Title: Gallus gallus POLR3B DNA-directed RNA polymerase subunit beta

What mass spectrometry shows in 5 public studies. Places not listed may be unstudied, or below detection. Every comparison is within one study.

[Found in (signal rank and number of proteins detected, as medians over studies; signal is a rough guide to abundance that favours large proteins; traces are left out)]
- DT40 cells	#2600 of 5100 (2 studies, 2600 to 2700)
- bursa of Fabricius (Gallus gallus with Reticuloendotheliosis virus)	#3500 of 5600 (1 study)
- midbrain	#3600 of 5800 (1 study)
- chondrogenic micromass culture	#4100 of 5900 (1 study)